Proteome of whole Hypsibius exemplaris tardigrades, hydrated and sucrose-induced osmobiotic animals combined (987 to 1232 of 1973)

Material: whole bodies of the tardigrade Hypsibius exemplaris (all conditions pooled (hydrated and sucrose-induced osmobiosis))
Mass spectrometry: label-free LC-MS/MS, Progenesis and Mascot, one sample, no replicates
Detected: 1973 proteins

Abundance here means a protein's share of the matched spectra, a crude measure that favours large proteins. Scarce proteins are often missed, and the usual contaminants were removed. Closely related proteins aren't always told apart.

rank,gene name,accession,description,share (%)
987,BV898_12468,A0A1W0WDH1,Cytochrome P450 2J6,0.027
988,BV898_13876,A0A1W0W9H1,AP-1 complex subunit gamma-1,0.027
989,BV898_11789,A0A1W0WFQ2,Late embryogenesis abundant protein D-29,0.027
990,BV898_08463,A0A1W0WQR9,Putative Eukaryotic translation initiation factor 4H,0.027
991,BV898_00916,A0A1W0XCP8,Huntingtin-interacting protein 1,0.027
992,BV898_06425,A0A1W0WWU4,Tyrosine--tRNA ligase,0.027
993,BV898_03473,A0A1W0X5G8,Transmembrane protein,0.027
994,BV898_08163,A0A1W0WR75,Chitin-binding type-2 domain-containing protein,0.027
995,BV898_09058,A0A1W0WP11,Small nuclear ribonucleoprotein Sm D1,0.027
996,BV898_01598,A0A1W0XAW3,Tropomodulin,0.027
997,BV898_06718,A0A1W0WVQ1,Putative Atrial natriuretic peptide-converting enzyme,0.027
998,BV898_11609,A0A1W0WFY5,Putative Fragile X mental retardation syndrome-related protein 1,0.027
999,BV898_00490,A0A1W0XDX2,Carbonic anhydrase,0.027
1000,BV898_13957,A0A1W0W9D7,Paraoxonase,0.027
1001,BV898_02520,A0A1W0X8D4,"Glutaredoxin-2, mitochondrial",0.027
1002,BV898_00076,A0A1W0XEN5,Protein alan shepard,0.027
1003,BV898_14087,A0A1W0W8U6,"Putative ATP synthase subunit f, mitochondrial",0.026
1004,BV898_08013,A0A1W0WRS1,Putative Cathepsin B-like cysteine proteinase 4,0.026
1005,BV898_14193,A0A1W0W8K8,Guanine nucleotide-binding protein subunit alpha-11,0.026
1006,BV898_13420,A0A1W0WAV1,Proteasomal ubiquitin receptor ADRM1,0.026
1007,BV898_11378,A0A1W0WGS3,Proline dehydrogenase,0.026
1008,BV898_08661,A0A1W0WQ33,Glyco_hydro_114 domain-containing protein,0.026
1009,BV898_06233,A0A1W0WWZ2,Putative Calexcitin-1,0.026
1010,BV898_01139,A0A1W0XBN5,ZP domain-containing protein,0.026
1011,BV898_00151,A0A1W0XEV9,Putative Angiopoietin-related protein 6,0.026
1012,BV898_03279,A0A1W0X5M7,Maleylacetoacetate isomerase,0.026
1013,BV898_09819,A0A1W0WLH8,"NADH dehydrogenase [ubiquinone] iron-sulfur protein 3, mitochondrial",0.026
1014,BV898_08836,A0A1W0WPL4,Translocon-associated protein subunit alpha,0.026
1015,BV898_11406,A0A1W0WGV6,Glutaminase,0.026
1016,BV898_10543,A0A1W0WJC9,Ubiquitin carboxyl-terminal hydrolase 7,0.026
1017,BV898_03091,A0A1W0X6C5,Late embryogenesis abundant protein,0.026
1018,BV898_11976,A0A1W0WEX6,Carbonyl reductase (NADPH),0.026
1019,BV898_14269,A0A1W0W8B4,Signal peptidase complex subunit 2,0.026
1020,BV898_08077,A0A1W0WRG4,Protein lingerer,0.026
1021,BV898_11805,A0A1W0WFQ7,SRP54 domain-containing protein,0.026
1022,BV898_06831,A0A1W0WVH3,Inositol polyphosphate 1-phosphatase,0.025
1023,BV898_04685,A0A1W0X233,Xaa-Pro dipeptidase,0.025
1024,BV898_09569,A0A1W0WM14,Ig-like domain-containing protein,0.025
1025,BV898_08193,A0A1W0WRA5,Ras-related protein Rab-5B,0.025
1026,BV898_09428,A0A1W0WMQ4,Proteasome subunit beta,0.025
1027,BV898_03843,A0A1W0X4D1,Tetraspanin,0.025
1028,BV898_03340,A0A1W0X698,Putative Syntaxin-12,0.025
1029,BV898_03000,A0A1W0X6F1,PBPe domain-containing protein,0.025
1030,BV898_02209,A0A1W0X900,Protein mago nashi,0.025
1031,BV898_00635,A0A1W0XE07,60S ribosomal protein L35,0.025
1032,BV898_00441,A0A1W0XDI2,Histone deacetylase 6,0.025
1033,BV898_01431,A0A1W0XBF8,Neuronal calcium sensor 1,0.025
1034,BV898_01653,A0A1W0XAS0,Torsin-1A,0.025
1035,BV898_01636,A0A1W0XAL6,Chitin-binding type-2 domain-containing protein,0.025
1036,BV898_10700,A0A1W0WIM4,Vacuolar protein sorting-associated protein 35,0.025
1037,BV898_11330,A0A1W0WH09,"ATP synthase subunit e, mitochondrial",0.025
1038,BV898_11353,A0A1W0WGW8,Protein NipSnap,0.025
1039,BV898_09259,A0A1W0WN22,Chromo domain-containing protein,0.025
1040,BV898_10087,A0A1W0WKW3,Putative Muscle LIM protein Mlp84B,0.025
1041,BV898_09329,A0A1W0WMP3,Sodium-independent sulfate anion transporter,0.025
1042,BV898_03472,A0A1W0X502,MARVEL domain-containing protein,0.025
1043,BV898_02525,A0A1W0X8U6,"Putative Glutaredoxin-related protein 5, mitochondrial",0.025
1044,BV898_10039,A0A1W0WKR4,UDP-glucuronosyltransferase,0.025
1045,BV898_01239,A0A1W0XCH1,Corticotropin-releasing factor-binding protein,0.025
1046,BV898_08167,A0A1W0WR89,Chitin-binding type-2 domain-containing protein,0.025
1047,BV898_11108,A0A1W0WHR7,Phospholipase A2,0.025
1048,BV898_11432,A0A1W0WGR1,Transmembrane 9 superfamily member,0.024
1049,BV898_06448,A0A1W0WWA1,H/ACA ribonucleoprotein complex subunit,0.024
1050,BV898_00940,A0A1W0XCN9,Putative dCTP pyrophosphatase 1,0.024
1051,BV898_03944,A0A1W0X3M4,Peptidylprolyl isomerase,0.024
1052,BV898_12778,A0A1W0WCR0,Putative acyl-CoA dehydrogenase 6,0.024
1053,BV898_08320,A0A1W0WQU2,Protein disulfide-isomerase A5,0.024
1054,BV898_03111,A0A1W0X6E2,Transmembrane 9 superfamily member,0.024
1055,BV898_01218,A0A1W0XC48,CAP domain-containing protein,0.024
1056,BV898_07762,A0A1W0WSJ7,Chromodomain-helicase-DNA-binding protein 3-like protein,0.024
1057,BV898_10876,A0A1W0WID1,Secreted protein,0.024
1058,BV898_11803,A0A1W0WFS1,Histidine ammonia-lyase,0.024
1059,BV898_02449,A0A1W0X883,Putative Transmembrane protein 214,0.024
1060,BV898_06661,A0A1W0WVJ7,DDE-1 domain-containing protein,0.024
1061,BV898_07345,A0A1W0WTP3,Structural maintenance of chromosomes protein,0.024
1062,BV898_00921,A0A1W0XCM6,Filaggrin,0.024
1063,BV898_02192,A0A1W0X955,"Cytochrome c oxidase assembly protein COX16 homolog, mitochondrial",0.024
1064,BV898_02553,A0A1W0X838,Putative Large-conductance mechanosensitive channel,0.024
1065,BV898_11354,A0A1W0WGP9,Putative 60S acidic ribosomal protein P1,0.024
1066,BV898_14295,A0A1W0W8C8,DUF1761-domain-containing protein,0.024
1067,BV898_02415,A0A1W0X827,Putative MAM and LDL-receptor class A domain-containing protein 1,0.024
1068,BV898_09287,A0A1W0WN80,"Putative Cytochrome b-c1 complex subunit 2, mitochondrial",0.024
1069,BV898_12076,A0A1W0WES3,Transmembrane emp24 domain-containing protein,0.024
1070,BV898_11147,A0A1W0WHG0,MORN repeat-containing protein,0.024
1071,BV898_09620,A0A1W0WMA9,High mobility group protein DSP1,0.024
1072,BV898_08800,A0A1W0WPF6,60S ribosomal protein L32,0.024
1073,BV898_01404,A0A1W0XBK0,Synaptosomal-associated protein,0.024
1074,BV898_11777,A0A1W0WFL8,Sulfite oxidase,0.024
1075,BV898_09687,A0A1W0WLZ9,Phosphoethanolamine N-methyltransferase 1,0.024
1076,BV898_08999,A0A1W0WNM8,Ryanodine receptor,0.024
1077,BV898_00468,A0A1W0XDI0,Aminopeptidase N,0.024
1078,BV898_03371,A0A1W0X4W3,Peroxiredoxin-5,0.024
1079,BV898_05067,A0A1W0X123,Putative Sulfotransferase family cytosolic 1B member 1,0.024
1080,BV898_07662,A0A1W0WST9,Eukaryotic translation initiation factor 5,0.024
1081,BV898_10976,A0A1W0WI17,Phosphatidylinositide phosphatase SAC1,0.024
1082,BV898_06393,A0A1W0WWP0,5'-AMP-activated protein kinase catalytic subunit alpha-2,0.024
1083,BV898_13027,A0A1W0WBW2,Translin,0.023
1084,BV898_10964,A0A1W0WI11,Spaetzle domain-containing protein,0.023
1085,BV898_12481,A0A1W0WDI5,Phosphatidylinositol-binding clathrin assembly protein LAP,0.023
1086,BV898_02439,A0A1W0X872,Transportin-1,0.023
1087,BV898_01092,A0A1W0XD54,NPCBM domain-containing protein,0.023
1088,BV898_04803,A0A1W0X1F8,Uncharacterized protein,0.023
1089,BV898_13228,A0A1W0WBF9,Uncharacterized protein,0.023
1090,BV898_10686,A0A1W0WIX1,LEM domain-containing protein,0.023
1091,BV898_02949,A0A1W0X6N3,Putative RNA-binding protein squid,0.023
1092,BV898_03849,A0A1W0X4Y4,Small nuclear ribonucleoprotein G,0.023
1093,BV898_00016,A0A1W0XEH6,Uncharacterized protein,0.023
1094,BV898_01245,A0A1W0XCA2,"Trans-1,2-dihydrobenzene-1,2-diol dehydrogenase",0.023
1095,BV898_11686,A0A1W0WFZ1,Putative Heterochromatin-associated protein MENT,0.023
1096,BV898_09967,A0A1W0WKX2,Vesicular integral-membrane protein VIP36,0.023
1097,BV898_04457,A0A1W0X243,NYN domain-containing protein,0.023
1098,BV898_09024,A0A1W0WNV9,Secreted protein,0.023
1099,BV898_09879,A0A1W0WL71,Clathrin light chain,0.023
1100,BV898_11801,A0A1W0WFN5,Histidine ammonia-lyase,0.023
1101,BV898_13336,A0A1W0WB51,Lysosome-associated membrane glycoprotein 2,0.022
1102,BV898_04624,A0A1W0X1R0,Ras-related protein O-RAL,0.022
1103,BV898_01164,A0A1W0XBX2,Saccharopine dehydrogenase-like oxidoreductase,0.022
1104,BV898_01204,A0A1W0XBW7,Synapsin,0.022
1105,BV898_07154,A0A1W0WU39,Branched-chain-amino-acid transaminase,0.022
1106,BV898_08961,A0A1W0WP09,Putative Ganglioside GM2 activator,0.022
1107,BV898_11376,A0A1W0WGS5,Ras-related protein Rab-14,0.022
1108,BV898_04653,A0A1W0X1S8,Peptidase M20 domain-containing protein 2,0.022
1109,BV898_08651,A0A1W0WPY0,Putative Glucose-induced degradation protein 8-like protein,0.022
1110,BV898_07478,A0A1W0WTD2,Histone H3,0.022
1111,BV898_03743,A0A1W0X494,Sec1 family domain-containing protein 1,0.022
1112,BV898_02636,A0A1W0X7L1,Eukaryotic translation initiation factor 5B,0.022
1113,BV898_12601,A0A1W0WD85,HTH psq-type domain-containing protein,0.022
1114,BV898_02577,A0A1W0X7C6,LysM domain-containing protein,0.022
1115,BV898_12929,A0A1W0WC95,Mitogen-activated protein kinase,0.022
1116,BV898_04901,A0A0U3BL33,WD repeat domain phosphoinositide-interacting protein 2,0.022
1117,BV898_01299,A0A1W0XB33,"Delta(3,5)-Delta(2,4)-dienoyl-CoA isomerase, mitochondrial",0.022
1118,BV898_04462,A0A1W0X2G5,Putative Folate receptor gamma,0.022
1119,BV898_04990,A0A1W0X0G0,L-fuconate dehydratase,0.022
1120,BV898_06137,A0A1W0WXE7,Sialate O-acetylesterase,0.022
1121,BV898_07061,A0A1W0WUD4,Putative Dehydrogenase/reductase SDR family member 11,0.022
1122,BV898_08726,A0A1W0WPL3,60S ribosomal protein L31,0.022
1123,BV898_12342,A0A1W0WDZ5,E3 ubiquitin-protein ligase HUWE1,0.022
1124,BV898_12750,A0A1W0WCQ3,Sorting nexin-12,0.022
1125,BV898_12390,A0A1W0WDR1,Histone H1,0.022
1126,BV898_00048,A0A1W0XEP0,Collagen alpha-1(IV) chain,0.022
1127,BV898_09723,A0A1W0WLP3,Cytochrome P450 2J6,0.022
1128,BV898_03141,A0A1W0X6A3,Xanthine dehydrogenase,0.022
1129,BV898_10066,A0A1W0WKS7,RRM domain-containing protein,0.021
1130,BV898_14158,A0A1W0W8K6,UPAR/Ly6 domain-containing protein,0.021
1131,BV898_03958,A0A1W0X3P8,3-oxoacyl-[acyl-carrier-protein] synthase,0.021
1132,BV898_04821,A0A1W0X1Q2,DUF2953 domain-containing protein,0.021
1133,BV898_06223,A0A1W0WWV8,NADH-ubiquinone reductase complex 1 MLRQ subunit,0.021
1134,BV898_06828,A0A1W0WVG0,"10 kDa heat shock protein, mitochondrial",0.021
1135,BV898_08321,A0A1W0WQR8,Peptidase M12A domain-containing protein,0.021
1136,BV898_13174,A0A1W0WBI3,Putative Zeatin O-xylosyltransferase,0.021
1137,BV898_12129,A0A1W0WEP1,Asparagine synthetase [glutamine-hydrolyzing],0.021
1138,BV898_02016,A0A1W0X9S2,"Homogentisate 1,2-dioxygenase",0.021
1139,BV898_01760,A0A1W0X9L6,Long-chain-fatty-acid--CoA ligase ACSBG2,0.021
1140,BV898_03599,A0A1W0X4E9,Prothymosin alpha,0.021
1141,BV898_01825,A0A1W0XA61,Ubiquitin-conjugating enzyme E2 N,0.021
1142,BV898_04247,A0A1W0X2X9,Carboxypeptidase,0.021
1143,BV898_08645,A0A1W0WPW6,Putative Ganglioside-induced differentiation-associated protein 1,0.021
1144,BV898_08926,A0A1W0WNX9,Mucin-5AC-like,0.021
1145,BV898_09042,A0A1W0WNS8,Phage tail protein,0.021
1146,BV898_20162,A0A1W0W963,Proteasome subunit beta,0.021
1147,BV898_08637,A0A1W0WPU9,Translocation protein SEC63-like protein,0.021
1148,BV898_02397,A0A1W0X7Z7,"Elongation factor Ts, mitochondrial",0.021
1149,BV898_05341,A0A1W0WZX2,E3 UFM1-protein ligase 1 homolog,0.021
1150,BV898_11275,A0A1W0WH75,Glucosamine-6-phosphate isomerase,0.021
1151,BV898_03433,A0A1W0X5A8,Glucosylceramidase,0.021
1152,BV898_01167,A0A1W0XBS1,"Putative NADH dehydrogenase [ubiquinone] 1 beta subcomplex subunit 8, mitochondrial",0.021
1153,BV898_07132,A0A1W0WUJ1,PP28 domain-containing protein,0.021
1154,BV898_06969,A0A1W0WUS5,Putative LIM and SH3 domain protein Lasp,0.021
1155,BV898_04475,A0A1W0X272,Aquaporin-10,0.021
1156,BV898_02883,A0A1W0X6I6,Putative Dehydrogenase/reductase SDR family member 11,0.021
1157,BV898_03102,A0A1W0X6M8,Putative Microsomal glutathione S-transferase 2,0.021
1158,BV898_01259,A0A1W0XC32,Transmembrane 9 superfamily member,0.021
1159,BV898_01856,A0A1W0X9W2,Putative Heterogeneous nuclear ribonucleoprotein D-like,0.021
1160,BV898_06796,A0A1W0WVH4,Putative Skp1-related protein,0.021
1161,BV898_09384,A0A1W0WMX5,Cathepsin L1,0.021
1162,BV898_10393,A0A1W0WK23,ADP-ribosylation factor-like protein 1,0.021
1163,BV898_00724,A0A1W0XEA5,Putative Muscle LIM protein 1,0.021
1164,BV898_01364,A0A1W0XB92,Peptidylglycine monooxygenase,0.021
1165,BV898_02887,A0A1W0X6N2,Putative Testis-expressed sequence 264 protein,0.021
1166,BV898_04374,A0A1W0X2V2,Phytanoyl-CoA dioxygenase domain-containing protein 1,0.021
1167,BV898_05015,A0A1W0X0I1,Amino acid transporter,0.021
1168,BV898_14026,A0A1W0W954,COX6C domain-containing protein,0.021
1169,BV898_05599,A0A1W0WYN1,Putative Aromatic-amino-acid aminotransferase 1,0.021
1170,BV898_08890,A0A1W0WPF0,Putative Calbindin-32,0.021
1171,BV898_09939,A0A1W0WKZ4,CDH-cyt domain-containing protein,0.021
1172,BV898_07527,A0A1W0WT50,Putative Ribonuclease UK114,0.021
1173,BV898_07589,A0A1W0WT77,Histone deacetylase 11,0.021
1174,BV898_03577,A0A1W0X4S3,Dipeptidyl peptidase 2,0.021
1175,BV898_07024,A0A1W0WUS8,Uncharacterized protein,0.021
1176,BV898_02544,A0A1W0X7Y1,Protein deglycase DJ-1,0.021
1177,BV898_04251,A0A1W0X2G6,Fibroin heavy chain-like,0.02
1178,BV898_08173,A0A1W0WR84,Signal recognition particle subunit SRP72,0.02
1179,BV898_08659,A0A1W0WPX4,Lipocln_cytosolic_FA-bd_dom domain-containing protein,0.02
1180,BV898_10022,A0A1W0WKN3,Chitin-binding type-1 domain-containing protein,0.02
1181,BV898_10965,A0A1W0WI65,Putative beta-arrestin,0.02
1182,BV898_13423,A0A1W0WAT8,Gamma-glutamyltranspeptidase 1,0.02
1183,BV898_13700,A0A1W0WA49,Putative Enhancer of mRNA-decapping protein 4,0.02
1184,BV898_04723,A0A1W0X1B6,Putative Serine/arginine-rich splicing factor 3,0.02
1185,BV898_14169,A0A1W0W8J7,Cystatin domain-containing protein,0.02
1186,BV898_06185,A0A1W0WXJ5,Lipase_3 domain-containing protein,0.02
1187,BV898_11415,A0A1W0WGW4,"Acylpyruvase FAHD1, mitochondrial",0.02
1188,BV898_01592,A0A1W0XB71,Phenylalanine--tRNA ligase,0.02
1189,BV898_08765,A0A1W0WPW7,Influenza virus NS1A-binding protein-like protein,0.02
1190,BV898_05126,A0A1W0X0U7,Prostaglandin F synthase 1,0.02
1191,BV898_03600,A0A1W0X4Q3,Putative 60S ribosomal protein L44,0.02
1192,BV898_01775,A0A1W0XA90,Putative Monocarboxylate transporter 9,0.02
1193,BV898_07410,A0A1W0WTP8,Putative Mesoderm induction early response protein 1,0.02
1194,BV898_02298,A0A1W0X9L3,EF-hand domain-containing protein,0.02
1195,BV898_00152,A0A1W0XF92,Serine protease inhibitor Kazal-type 9,0.02
1196,BV898_08956,A0A1W0WP04,"Hydroxyacyl-coenzyme A dehydrogenase, mitochondrial",0.02
1197,BV898_03657,A0A1W0X591,FAS-associated factor 1,0.02
1198,BV898_11975,A0A1W0WEX3,Carbonyl reductase (NADPH),0.02
1199,BV898_01230,A0A1W0XBZ3,Ras-related protein Rab-11A,0.02
1200,BV898_14178,A0A1W0W8N9,Similar to,0.02
1201,BV898_08631,A0A1W0WPW2,Ammonium transporter Rh type B,0.02
1202,BV898_10230,A0A1W0WKI4,"3-hydroxyanthranilate 3,4-dioxygenase",0.02
1203,BV898_07498,A0A1W0WTF6,Calcineurin B-like proteinous protein 1,0.02
1204,BV898_00989,A0A1W0XCU0,U5 small nuclear ribonucleoprotein 40 kDa protein,0.02
1205,BV898_10033,A0A1W0WKP6,Glutamate-gated chloride channel,0.02
1206,BV898_09962,A0A1W0WKZ0,"Putative ATP synthase subunit g, mitochondrial",0.02
1207,SAHS 68234,P0CU42,Secretory-abundant heat soluble protein 68234,0.019
1208,BV898_12005,A0A1W0WF03,Uncharacterized protein,0.019
1209,BV898_01918,A0A1W0XA62,"Isoleucine--tRNA ligase, cytoplasmic",0.019
1210,BV898_11527,A0A1W0WGG6,Putative Serine/arginine-rich splicing factor 1,0.019
1211,BV898_09936,A0A1W0WKY6,Putative Cytochrome b561,0.019
1212,BV898_00335,A0A1W0XFF9,I-set domain-containing protein,0.019
1213,BV898_09735,A0A1W0WLN0,Protein sleepless,0.019
1214,BV898_00063,A0A1W0XEZ3,Chorion peroxidase,0.019
1215,BV898_12604,A0A1W0WD86,"Cytochrome c oxidase subunit 5B, mitochondrial",0.019
1216,BV898_01309,A0A1W0XB39,Serine/threonine-protein phosphatase,0.019
1217,BV898_07095,A0A1W0WUF3,SUI1 domain-containing protein,0.019
1218,BV898_09576,A0A1W0WM36,Fatty-acid amide hydrolase 2,0.019
1219,BV898_06776,A0A1W0WVA3,von Willebrand factor A domain-containing protein,0.019
1220,BV898_01022,A0A1W0XCY1,Coiled-coil domain-containing protein 47,0.019
1221,BV898_04735,A0A1W0X1C8,UV excision repair protein RAD23,0.019
1222,BV898_10262,A0A1W0WJZ8,Secreted protein,0.019
1223,BV898_09624,A0A1W0WM66,TRPL protein,0.019
1224,BV898_13176,A0A1W0WBJ4,Pantothenate kinase 1,0.019
1225,BV898_09003,A0A1W0WNP0,Putative Cysteine-rich secretory protein 1,0.019
1226,BV898_01912,A0A1W0XA21,"Stomatin-like protein 2, mitochondrial",0.019
1227,BV898_01810,A0A1W0X9Q4,Superoxide dismutase,0.019
1228,BV898_00219,A0A1W0XFE7,Putative Ubiquilin-4,0.019
1229,BV898_03820,A0A1W0X4V7,Retinol dehydrogenase 10-B,0.019
1230,BV898_06953,A0A1W0WV61,Golgi reassembly-stacking protein 2,0.019
1231,BV898_07226,A0A1W0WUA4,Calcium/calmodulin-dependent protein kinase type II alpha chain,0.019
1232,BV898_08891,A0A1W0WP96,Calmodulin,0.019